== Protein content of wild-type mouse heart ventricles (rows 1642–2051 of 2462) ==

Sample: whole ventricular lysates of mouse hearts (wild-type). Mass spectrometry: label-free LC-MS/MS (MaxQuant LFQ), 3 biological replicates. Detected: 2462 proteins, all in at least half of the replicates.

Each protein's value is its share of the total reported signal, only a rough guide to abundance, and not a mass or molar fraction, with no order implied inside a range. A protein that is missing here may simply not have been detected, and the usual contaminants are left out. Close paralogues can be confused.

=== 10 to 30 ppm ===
Gene	Protein id	Description
2310061I04Rik	Q497V8	2310061I04Rik protein
Aak1	Q3UHJ0	AP2-associated protein kinase 1
Aars2	Q14CH7	Alanine--tRNA ligase, mitochondrial
Abcc9	P70170	ATP-binding cassette sub-family C member 9
Abhd16a	Q9Z1Q2	Phosphatidylserine lipase ABHD16A
Acat2	Q8CAY6	Acetyl-CoA acetyltransferase, cytosolic
Acy1	Q99JW2	Aminoacylase-1
Adipoq	Q60994	Adiponectin
Adprh	P54923	ADP-ribosylhydrolase ARH1
Adrm1	Q9JKV1	Proteasomal ubiquitin receptor ADRM1
Aimp2	Q8R010	Aminoacyl tRNA synthase complex-interacting multifunctional protein 2
Akap1	O08715	A-kinase anchor protein 1, mitochondrial
Akap12	Q9WTQ5	A-kinase anchor protein 12
Akr1e2	Q9DCT1	1,5-anhydro-D-fructose reductase
Alas1	Q8VC19	5-aminolevulinate synthase, non-specific, mitochondrial
Aldh3a2	P47740	Aldehyde dehydrogenase family 3 member A2
Alkbh7	Q9D6Z0	Alpha-ketoglutarate-dependent dioxygenase alkB homolog 7, mitochondrial
Alox12	P39655	Polyunsaturated fatty acid lipoxygenase ALOX12
Ambp	Q07456	Protein AMBP
Ankrd1	Q9CR42	Ankyrin repeat domain-containing protein 1
Aoc3	O70423	Amine oxidase [copper-containing] 3
Ap1m1	P35585	AP-1 complex subunit mu-1
Appl1	Q8K3H0	DCC-interacting protein 13-alpha
Aprt	P08030	Adenine phosphoribosyltransferase
Arcn1	Q5XJY5	Coatomer subunit delta
Arf4	P61750	ADP-ribosylation factor 4
Arhgap1	Q5FWK3	Rho GTPase-activating protein 1
Arhgef7	Q9ES28	Rho guanine nucleotide exchange factor 7
Arpc1b	Q9WV32	Actin-related protein 2/3 complex subunit 1B
Arpc5	Q9CPW4	Actin-related protein 2/3 complex subunit 5
Atp1b3	P97370	Sodium/potassium-transporting ATPase subunit beta-3
Atp2b1	G5E829	Plasma membrane calcium-transporting ATPase 1
Atp6v1h	Q8BVE3	V-type proton ATPase subunit H
Atxn2	O70305	Ataxin-2
C5	P06684	Complement C5
C8g	Q8VCG4	Complement component C8 gamma chain
Cacnb2	Q8CC27	Voltage-dependent L-type calcium channel subunit beta-2
Camk1	Q91YS8	Calcium/calmodulin-dependent protein kinase type 1
Caprin1	Q60865	Caprin-1
Cav2	Q9WVC3	Caveolin-2
Cav3	P51637	Caveolin-3
Cbx3	P23198	Chromobox protein homolog 3
Ccdc22	Q9JIG7	Coiled-coil domain-containing protein 22
Ccdc47	Q9D024	PAT complex subunit CCDC47
Cd200	O54901	OX-2 membrane glycoprotein
Cdk5	P49615	Cyclin-dependent kinase 5
Celf2	Q9Z0H4	CUGBP Elav-like family member 2
Cfd	P03953	Complement factor D
Chchd4	Q8VEA4	Mitochondrial intermembrane space import and assembly protein 40
Chchd6	Q91VN4	MICOS complex subunit Mic25
Chordc1	Q9D1P4	Cysteine and histidine-rich domain-containing protein 1
Ckap5	A2AGT5	Cytoskeleton-associated protein 5
Clint1	Q99KN9	Clathrin interactor 1
Clpx	Q9JHS4	ATP-dependent clpX-like chaperone, mitochondrial
Cnn2	Q08093	Calponin-2
Coa6	Q8BGD8	Cytochrome c oxidase assembly factor 6 homolog
Copa	Q8CIE6	Coatomer subunit alpha
Cope	O89079	Coatomer subunit epsilon
Copg1	Q9QZE5	Coatomer subunit gamma-1
Copg2	Q9QXK3	Coatomer subunit gamma-2
Coro1b	Q9WUM3	Coronin-1B
Cox17	P56394	Cytochrome c oxidase copper chaperone
Cpne1	Q8C166	Copine-1
Cpped1	Q8BFS6	Serine/threonine-protein phosphatase CPPED1
Cpt1a	P97742	Carnitine O-palmitoyltransferase 1, liver isoform
Crkl	P47941	Crk-like protein
Cryl1	Q99KP3	Lambda-crystallin homolog
Ctbp1	O88712	C-terminal-binding protein 1
Ctnnd1	P30999	Catenin delta-1
Ctsa	P16675	Lysosomal protective protein
Cul1	Q9WTX6	Cullin-1
Cul2	Q9D4H8	Cullin-2
Cul3	Q9JLV5	Cullin-3
Cul5	Q9D5V5	Cullin-5
Cyfip1	Q7TMB8	Cytoplasmic FMR1-interacting protein 1
Dazap1	Q9JII5	DAZ-associated protein 1
Dcaf11	Q91VU6	DDB1- and CUL4-associated factor 11
Ddah2	Q99LD8	Putative hydrolase DDAH2
Ddx6	P54823	Probable ATP-dependent RNA helicase DDX6
Dhodh	O35435	Dihydroorotate dehydrogenase (quinone), mitochondrial
Dhrs1	Q99L04	Dehydrogenase/reductase SDR family member 1
Dhrs7b	Q99J47	Dehydrogenase/reductase SDR family member 7B
Dhx9	O70133	ATP-dependent RNA helicase A
Diablo	Q9JIQ3	Diablo IAP-binding mitochondrial protein
Dmtn	Q9WV69	Dematin
Dnaja1	P63037	DnaJ homolog subfamily A member 1
Dnajb2	Q9QYI5	DnaJ homolog subfamily B member 2
Dnajc28	Q8VCE1	DnaJ homolog subfamily C member 28
Dnajc5	P60904	DnaJ homolog subfamily C member 5
Dsc2	P55292	Desmocollin-2
Dst	Q91ZU6	Dystonin
Dtymk	P97930	Thymidylate kinase
Dusp23	Q6NT99	Dual specificity protein phosphatase 23
Ears2	Q9CXJ1	Nondiscriminating glutamyl-tRNA synthetase EARS2, mitochondrial
Ehbp1l1	Q99MS7	EH domain-binding protein 1-like protein 1
Eif2a	Q8BJW6	Eukaryotic translation initiation factor 2A
Eif2s2	Q99L45	Eukaryotic translation initiation factor 2 subunit 2
Eif3b	Q8JZQ9	Eukaryotic translation initiation factor 3 subunit B
Eif3c	Q8R1B4	Eukaryotic translation initiation factor 3 subunit C
Eif3k	Q9DBZ5	Eukaryotic translation initiation factor 3 subunit K
Eif3m	Q99JX4	Eukaryotic translation initiation factor 3 subunit M
Eif4b	Q8BGD9	Eukaryotic translation initiation factor 4B
Eif4e	P63073	Eukaryotic translation initiation factor 4E
Eif4ebp1	Q60876	Eukaryotic translation initiation factor 4E-binding protein 1
Eif5	P59325	Eukaryotic translation initiation factor 5
Eif5b	Q05D44	Eukaryotic translation initiation factor 5B
Emc1	Q8C7X2	ER membrane protein complex subunit 1
Emc2	Q9CRD2	ER membrane protein complex subunit 2
Entpd1	P55772	Ectonucleoside triphosphate diphosphohydrolase 1
Ergic1	Q9DC16	Endoplasmic reticulum-Golgi intermediate compartment protein 1
Erp44	Q9D1Q6	Endoplasmic reticulum resident protein 44
Ezr	P26040	Ezrin
F2	P19221	Prothrombin
Fam114a2	Q8VE88	Protein FAM114A2
FAM120A	Q6A0A9	Constitutive coactivator of PPAR-gamma-like protein 1
Fam98a	Q3TJZ6	Protein FAM98A
Fbxo40	P62932	F-box only protein 40
Fdxr	Q61578	NADPH:adrenodoxin oxidoreductase, mitochondrial
Fetub	Q9QXC1	Fetuin-B
Fkbp8	O35465	Peptidyl-prolyl cis-trans isomerase FKBP8
Flad1	Q8R123	FAD synthase
Fmo2	Q8K2I3	Dimethylaniline monooxygenase [N-oxide-forming] 2
Fnta	Q61239	Protein farnesyltransferase/geranylgeranyltransferase type-1 subunit alpha
Fscn1	Q61553	Fascin
Fus	P56959	RNA-binding protein FUS
Fyco1	Q8VDC1	FYVE and coiled-coil domain-containing protein 1
G3bp2	P97379	Ras GTPase-activating protein-binding protein 2
G6pdx	Q00612	Glucose-6-phosphate 1-dehydrogenase X
Galk1	Q9R0N0	Galactokinase
Gatb	Q99JT1	Glutamyl-tRNA(Gln) amidotransferase subunit B, mitochondrial
Gcat	O88986	2-amino-3-ketobutyrate coenzyme A ligase, mitochondrial
Gcsh	Q91WK5	Glycine cleavage system H protein, mitochondrial
Gfer	P56213	FAD-linked sulfhydryl oxidase ALR
Ggct	Q9D7X8	Gamma-glutamylcyclotransferase
Glrx2	Q923X4	Glutaredoxin-2, mitochondrial
Gmppb	Q8BTZ7	Mannose-1-phosphate guanylyltransferase catalytic subunit beta
Gnb1	P62874	Guanine nucleotide-binding protein G(I)/G(S)/G(T) subunit beta-1
Golga4	Q91VW5	Golgin subfamily A member 4
Gp1bb	P56400	Platelet glycoprotein Ib beta chain
Gpam	Q61586	Glycerol-3-phosphate acyltransferase 1, mitochondrial
Gpsm1	Q6IR34	G-protein-signaling modulator 1
Grb2	Q60631	Growth factor receptor-bound protein 2
Gsk3b	Q9WV60	Glycogen synthase kinase-3 beta
Gss	P51855	Glutathione synthetase
Gsta3	P30115	Glutathione S-transferase A3
H1-1	P43275	Histone H1.1
Hccs	P53702	Holocytochrome c-type synthase
Hdgf	P51859	Hepatoma-derived growth factor
Hmbs	P22907	Porphobilinogen deaminase
Hnrnph2	P70333	Heterogeneous nuclear ribonucleoprotein H2
Hnrnph3	D3YWT1	Heterogeneous nuclear ribonucleoprotein H3
Hnrnpr	Q8VHM5	Heterogeneous nuclear ribonucleoprotein Q
Hscb	Q8K3A0	Iron-sulfur cluster co-chaperone protein HscB
Hsph1	Q61699	Heat shock protein 105 kDa
Htatip2	Q9Z2G9	Protein HTATIP2
Huwe1	Q7TMY8	E3 ubiquitin-protein ligase HUWE1
Ighv1-31	P01757	Ig heavy chain V region J558
Ighv3-5	A0A0A0MQC1	Immunoglobulin heavy variable 3-5
Inhca	Q9DBD0	Inhibitor of carbonic anhydrase
Inmt	P40936	Indolethylamine N-methyltransferase
Iscu	Q9D7P6	Iron-sulfur cluster assembly enzyme ISCU
Isyna1	Q9JHU9	Inositol-3-phosphate synthase 1
Itgb3	O54890	Integrin beta-3
Itih2	Q61703	Inter-alpha-trypsin inhibitor heavy chain H2
Itih3	Q61704	Inter-alpha-trypsin inhibitor heavy chain H3
Ivns1abp	Q920Q8	Influenza virus NS1A-binding protein homolog
Kank2	Q8BX02	KN motif and ankyrin repeat domain-containing protein 2
Kank3	Q9Z1P7	KN motif and ankyrin repeat domain-containing protein 3
Kctd12	Q6WVG3	BTB/POZ domain-containing protein KCTD12
Khdrbs1	Q60749	KH domain-containing, RNA-binding, signal transduction-associated protein 1
Khsrp	Q3U0V1	Far upstream element-binding protein 2
Klhl31	Q8BWA5	Kelch-like protein 31
Kpna3	O35344	Importin subunit alpha-4
Kpna6	O35345	Importin subunit alpha-7
Lactb	Q9EP89	Serine beta-lactamase-like protein LACTB, mitochondrial
Lactb2	Q99KR3	Endoribonuclease LACTB2
Lamtor2	Q9JHS3	Ragulator complex protein LAMTOR2
Lars1	Q8BMJ2	Leucine--tRNA ligase, cytoplasmic
Lcp1	Q61233	Plastin-2
Ldhd	Q7TNG8	Probable D-lactate dehydrogenase, mitochondrial
Lgalsl	Q8VED9	Galectin-related protein
Limch1	Q3UH68	LIM and calponin homology domains-containing protein 1
Lmcd1	Q8VEE1	LIM and cysteine-rich domains protein 1
Lmf2	Q8C3X8	Lipase maturation factor 2
Lrpap1	P55302	Alpha-2-macroglobulin receptor-associated protein
Lrrc39	Q8BGI7	Leucine-rich repeat-containing protein 39
Lrrc59	Q922Q8	Leucine-rich repeat-containing protein 59
Lyn	P25911	Tyrosine-protein kinase Lyn
Lyrm4	Q8K215	LYR motif-containing protein 4
Lzic	Q8K3C3	Protein LZIC
Macf1	Q9QXZ0	Microtubule-actin cross-linking factor 1, isoforms 1/2/3/4
Maoa	Q64133	Amine oxidase [flavin-containing] A
Map2k2	Q63932	Dual specificity mitogen-activated protein kinase kinase 2
Map7d1	A2AJI0	MAP7 domain-containing protein 1
Mapk14	P47811	Mitogen-activated protein kinase 14
Mapk3	Q63844	Mitogen-activated protein kinase 3
Marcks	P26645	Myristoylated alanine-rich C-kinase substrate
Mars1	Q68FL6	Methionine--tRNA ligase, cytoplasmic
Mars2	Q499X9	Methionine--tRNA ligase, mitochondrial
Mat2b	Q99LB6	Methionine adenosyltransferase 2 subunit beta
Mcat	Q8R3F5	Malonyl-CoA-acyl carrier protein transacylase, mitochondrial
Mcpt4	P21812	Mast cell protease 4
Mcrip2	Q9CQB2	MAPK regulated corepressor interacting protein 2
Mecp2	Q9Z2D6	Methyl-CpG-binding protein 2
Metap2	O08663	Methionine aminopeptidase 2
Mfge8	P21956	Lactadherin
Mfn2	Q80U63	Mitofusin-2
Mospd1	Q8VEL0	Motile sperm domain-containing protein 1
Mrpl10	Q3TBW2	Large ribosomal subunit protein uL10m
Mrpl14	Q9D1I6	Large ribosomal subunit protein uL14m
Mrpl15	Q9CPR5	Large ribosomal subunit protein uL15m
Mrpl18	Q9CQL5	Large ribosomal subunit protein uL18m
Mrpl24	Q9CQ06	Large ribosomal subunit protein uL24m
Mrpl27	Q99N92	Large ribosomal subunit protein bL27m
Mrpl30	Q9D7N6	Large ribosomal subunit protein uL30m
Mrpl38	Q8K2M0	Large ribosomal subunit protein mL38
Mrpl40	Q9Z2Q5	Large ribosomal subunit protein mL40
Mrpl44	Q9CY73	Large ribosomal subunit protein mL44
Mrpl46	Q9EQI8	Large ribosomal subunit protein mL46
Mrpl47	Q8K2Y7	Large ribosomal subunit protein uL29m
Mrpl49	Q9CQ40	Large ribosomal subunit protein mL49
Mrpl58	Q8R035	Large ribosomal subunit protein mL62
Mrps10	Q80ZK0	Small ribosomal subunit protein uS10m
Mrps15	Q9DC71	Small ribosomal subunit protein uS15m
Mrps21	P58059	Small ribosomal subunit protein bS21m
Mrps25	Q9D125	Small ribosomal subunit protein mS25
Mrps26	Q80ZS3	Small ribosomal subunit protein mS26
Mrps30	Q9D0G0	Large ribosomal subunit protein mL65
Mrps31	Q61733	Small ribosomal subunit protein mS31
Mrps34	Q9JIK9	Small ribosomal subunit protein mS34
Mrps5	Q99N87	Small ribosomal subunit protein uS5m
mt-Cytb	Q3V2F9	Cytochrome b
Mtfr1l	Q9CWE0	Mitochondrial fission regulator 1-like
Myadm	O35682	Myeloid-associated differentiation marker
Mycbp	Q9EQS3	c-Myc-binding protein
Myl9	Q9CQ19	Myosin regulatory light polypeptide 9
Myzap	Q3UIJ9	Myocardial zonula adherens protein
Naa15	Q80UM3	N-alpha-acetyltransferase 15, NatA auxiliary subunit
Nae1	Q8VBW6	NEDD8-activating enzyme E1 regulatory subunit
Nagk	Q9QZ08	N-acetyl-D-glucosamine kinase
Nars1	Q8BP47	Asparagine--tRNA ligase, cytoplasmic
Ndrg1	Q62433	Protein NDRG1
Ndufaf5	A2APY7	Arginine-hydroxylase NDUFAF5, mitochondrial
Nedd8	P29595	Ubiquitin-like protein NEDD8
Nme1	P15532	Nucleoside diphosphate kinase A
Npepl1	Q6NSR8	Probable aminopeptidase NPEPL1
Nploc4	P60670	Nuclear protein localization protein 4 homolog
Nptn	P97300	Neuroplastin
Nrdc	Q8BHG1	Nardilysin
Nrp1	P97333	Neuropilin-1
Nsf	P46460	Vesicle-fusing ATPase
Nt5c1a	A3KFX0	Cytosolic 5'-nucleotidase 1A
Nt5c2	Q3V1L4	Cytosolic purine 5'-nucleotidase
Nubpl	Q9CWD8	Iron-sulfur cluster transfer protein NUBPL
Nudt14	Q9D142	Uridine diphosphate glucose pyrophosphatase NUDT14
Numa1	E9Q7G0	Nuclear mitotic apparatus protein 1
Ogn	Q62000	Mimecan
Oplah	Q8K010	5-oxoprolinase
Pabpc1	P29341	Polyadenylate-binding protein 1
Pank4	Q80YV4	4'-phosphopantetheine phosphatase
Papln	Q9EPX2	Papilin
Pars2	Q8CFI5	Probable proline--tRNA ligase, mitochondrial
Parva	Q9EPC1	Alpha-parvin
Pcyt1a/Pcyt1b	P49586	Choline-phosphate cytidylyltransferase A
Pdf	S4R2K0	Peptide deformylase, mitochondrial
Pdlim3	O70209	PDZ and LIM domain protein 3
Pecam1	Q08481	Platelet endothelial cell adhesion molecule
Pepd	Q11136	Xaa-Pro dipeptidase
Pfdn5	Q9WU28	Prefoldin subunit 5
Pfn2	Q9JJV2	Profilin-2
Pgm2	Q7TSV4	Phosphopentomutase
Pgrmc1	O55022	Membrane-associated progesterone receptor component 1
Phkb	Q7TSH2	Phosphorylase b kinase regulatory subunit beta
Phyh	O35386	Phytanoyl-CoA dioxygenase, peroxisomal
Pigs	Q6PD26	GPI-anchor transamidase component PIGS
Plaa	P27612	Phospholipase A-2-activating protein
Plin5	Q8BVZ1	Perilipin-5
Plod1	Q9R0E2	Procollagen-lysine,2-oxoglutarate 5-dioxygenase 1
Pm20d2	A3KG59	Xaa-Arg dipeptidase
Pmm2	Q9Z2M7	Phosphomannomutase 2
Pon1	P52430	Serum paraoxonase/arylesterase 1
Popdc1	Q9ES83	Popeye domain-containing protein 1
Ppil1	Q9D0W5	Peptidyl-prolyl cis-trans isomerase-like 1
Ppip5k2	Q6ZQB6	Inositol hexakisphosphate and diphosphoinositol-pentakisphosphate kinase 2
Ppm1b	P36993	Protein phosphatase 1B
Ppp1r2	Q9DCL8	Protein phosphatase inhibitor 2
Ppp3r1	Q63810	Calcineurin subunit B type 1
Ppp6c	Q9CQR6	Serine/threonine-protein phosphatase 6 catalytic subunit
Prkag1	O54950	5'-AMP-activated protein kinase subunit gamma-1
Prkcsh	O08795	Glucosidase 2 subunit beta
Prpf8	Q99PV0	Pre-mRNA-processing-splicing factor 8
Prpsap1	Q9D0M1	Phosphoribosyl pyrophosphate synthase-associated protein 1
Psap	Q3TKK3	Prosaposin
Psmd9	Q9CR00	26S proteasome non-ATPase regulatory subunit 9
Psmf1	Q8BHL8	Proteasome inhibitor PI31 subunit
Ptrh2	Q8R2Y8	Peptidyl-tRNA hydrolase 2, mitochondrial
Ptrhd1	D3Z4S3	Putative peptidyl-tRNA hydrolase PTRHD1
Purb	O35295	Transcriptional regulator protein Pur-beta
Pxdn	Q3UQ28	Peroxidasin homolog
Pycard	Q9EPB4	Apoptosis-associated speck-like protein containing a CARD
Qrsl1	Q9CZN8	Glutamyl-tRNA(Gln) amidotransferase subunit A, mitochondrial
Rab3a	P63011	Ras-related protein Rab-3A
Rab8a	P55258	Ras-related protein Rab-8A
Rabggta	Q9JHK4	Geranylgeranyl transferase type-2 subunit alpha
Ranbp3	Q9CT10	Ran-binding protein 3
Rap1b	Q99JI6	Ras-related protein Rap-1b
Rap1gds1	E9Q912	Rap1 GTPase-GDP dissociation stimulator 1
Rbm14	Q8C2Q3	RNA-binding protein 14
Rdh14	Q9ERI6	Retinol dehydrogenase 14
Rexo2	Q9D8S4	Oligoribonuclease, mitochondrial
Rhog	P84096	Rho-related GTP-binding protein RhoG
Rida	P52760	2-iminobutanoate/2-iminopropanoate deaminase
Rigi	Q6Q899	Antiviral innate immune response receptor RIG-I
Rilp	Q5ND29	Rab-interacting lysosomal protein
Rimoc1	Q8BR90	RAB7A-interacting MON1-CCZ1 complex subunit 1
Rmnd1	Q8CI78	Required for meiotic nuclear division protein 1 homolog
Rnls	A7RDN6	Renalase
Rnpep	Q8VCT3	Aminopeptidase B
Rnps1	Q99M28	RNA-binding protein with serine-rich domain 1
Rps10	P63325	Small ribosomal subunit protein eS10
Rrbp1	Q99PL5	Ribosome-binding protein 1
S100a9	P31725	Protein S100-A9
Safb	D3YXK2	Scaffold attachment factor B1
Sar1a	P36536	Small COPII coat GTPase SAR1A
Sarnp	Q9D1J3	SAP domain-containing ribonucleoprotein
Sars2	Q9JJL8	Serine--tRNA ligase, mitochondrial
Scoc	Q78YZ6	Short coiled-coil protein
Sdcbp	O08992	Syntenin-1
Sdhaf2	Q8C6I2	Succinate dehydrogenase assembly factor 2, mitochondrial
Sdhaf4	Q8BTE0	Succinate dehydrogenase assembly factor 4, mitochondrial
Sec23a	Q01405	Protein transport protein Sec23A
Sec31a	Q3UPL0	Protein transport protein Sec31A
Septin8	Q8CHH9	Septin-8
Serpina10	Q8R121	Protein Z-dependent protease inhibitor
Serpinb1a	Q9D154	Leukocyte elastase inhibitor A
Serping1	P97290	Plasma protease C1 inhibitor
Sf1	Q64213	Splicing factor 1
Sf3b2	Q3UJB0	Splicing factor 3B subunit 2
Sh3bgrl	Q9JJU8	Adapter Sh3bgrl
Shmt1	P50431	Serine hydroxymethyltransferase, cytosolic
Skic8	Q9ERF3	Superkiller complex protein 8
Skp1	Q9WTX5	S-phase kinase-associated protein 1
Slc20a2	Q80UP8	Sodium-dependent phosphate transporter 2
Slc30a9	Q5IRJ6	Proton-coupled zinc antiporter SLC30A9, mitochondrial
Smarca5	Q91ZW3	SWI/SNF-related matrix-associated actin-dependent regulator of chromatin subfamily A member 5
Smpd2	O70572	Sphingomyelin phosphodiesterase 2
Snap23	O09044	Synaptosomal-associated protein 23
Snrpa1	P57784	U2 small nuclear ribonucleoprotein A'
Snx2	Q9CWK8	Sorting nexin-2
Snx5	Q9D8U8	Sorting nexin-5
Snx9	Q91VH2	Sorting nexin-9
Sord	Q64442	Sorbitol dehydrogenase
Spag9	Q58A65	C-Jun-amino-terminal kinase-interacting protein 4
Srprb	P47758	Signal recognition particle receptor subunit beta
Srsf1	Q6PDM2	Serine/arginine-rich splicing factor 1
Srsf7	Q8BL97	Serine/arginine-rich splicing factor 7
Ssr4	Q62186	Translocon-associated protein subunit delta
Stat5b	P42232	Signal transducer and activator of transcription 5B
Steap4	Q923B6	Metalloreductase STEAP4
Stk24/Stk26	Q99KH8	Serine/threonine-protein kinase 24
Stk38	Q91VJ4	Serine/threonine-protein kinase 38
Stt3b	Q3TDQ1	Dolichyl-diphosphooligosaccharide--protein glycosyltransferase subunit STT3B
Stx7	O70439	Syntaxin-7
Sugt1	Q9CX34	Protein SGT1 homolog
Sypl1	O09117	Synaptophysin-like protein 1
Tars1	Q9D0R2	Threonine--tRNA ligase 1, cytoplasmic
Tars2	Q3UQ84	Threonine--tRNA ligase, mitochondrial
Tbc1d4	Q8BYJ6	TBC1 domain family member 4
Tbca	P48428	Tubulin-specific chaperone A
Tecr	Q9CY27	Very-long-chain enoyl-CoA reductase
Tefm	Q5SSK3	Transcription elongation factor, mitochondrial
Tfb1m	Q8JZM0	Dimethyladenosine transferase 1, mitochondrial
Tgfbi	P82198	Transforming growth factor-beta-induced protein ig-h3
Them4	Q3UUI3	Acyl-coenzyme A thioesterase THEM4
Thop1	Q8C1A5	Thimet oligopeptidase
Tinagl1	Q99JR5	Tubulointerstitial nephritis antigen-like
Tjp1	P39447	Tight junction protein 1
Tmed9	Q99KF1	Transmembrane emp24 domain-containing protein 9
Tmem177	Q8BPE4	Transmembrane protein 177
Tmem43	Q9DBS1	Transmembrane protein 43
Tmod3	Q9JHJ0	Tropomodulin-3
Tmx3	Q8BXZ1	Protein disulfide-isomerase TMX3
Tnpo1	Q8BFY9	Transportin-1
Tom1l2	Q5SRX1	TOM1-like protein 2
Tor1aip1	Q921T2	Torsin-1A-interacting protein 1
Tppp3	Q9CRB6	Tubulin polymerization-promoting protein family member 3
Trmt112	Q9DCG9	Multifunctional methyltransferase subunit TRM112-like protein
Tsg101	Q61187	Tumor susceptibility gene 101 protein
Ttll12	Q3UDE2	Tubulin--tyrosine ligase-like protein 12
Txndc12	Q9CQU0	Thioredoxin domain-containing protein 12
Txnrd3	Q99MD6	Thioredoxin reductase 3
Uba2	Q9Z1F9	SUMO-activating enzyme subunit 2
Ube2v2	Q9D2M8	Ubiquitin-conjugating enzyme E2 variant 2
Ubr4	A2AN08	E3 ubiquitin-protein ligase UBR4
Ucp3	P56501	Putative mitochondrial transporter UCP3
Upf1	Q9EPU0	Regulator of nonsense transcripts 1
Uqcc1	Q9CWU6	Ubiquinol-cytochrome c reductase complex assembly factor 1
Uqcc2	Q9CQY6	Ubiquinol-cytochrome c reductase complex assembly factor 2
Uros	P51163	Uroporphyrinogen-III synthase
Uso1	Q9Z1Z0	General vesicular transport factor p115
Usp15	Q8R5H1	Ubiquitin carboxyl-terminal hydrolase 15
Usp9x	P70398	Ubiquitin carboxyl-terminal hydrolase 9X
Vasp	P70460	Vasodilator-stimulated phosphoprotein
Vbp1	P61759	Prefoldin subunit 3
Vps36	Q91XD6	Vacuolar protein-sorting-associated protein 36
Xirp2	Q4U4S6	Xin actin-binding repeat-containing protein 2
Xpo1	Q6P5F9	Exportin-1
Yap1	P46938	Transcriptional coactivator YAP1
Yif1b	Q9CX30	Protein YIF1B
Yme1l1	O88967	ATP-dependent zinc metalloprotease YME1L1